**Os05g0345400 – Os05g0345400 protein in Oryza sativa**

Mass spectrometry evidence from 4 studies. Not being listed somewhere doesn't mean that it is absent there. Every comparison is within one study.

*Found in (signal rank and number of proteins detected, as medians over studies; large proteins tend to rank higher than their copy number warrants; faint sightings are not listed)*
seed | no. 1800 of 6000 (1 study)
leaf | no. 2700 of 7500 (3 studies, 2000 to 4200)
seedling | no. 2200 of 4200 (1 study)

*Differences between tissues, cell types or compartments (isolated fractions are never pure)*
Oryza sativa | seed vs leaf | 1.7x higher (n=3)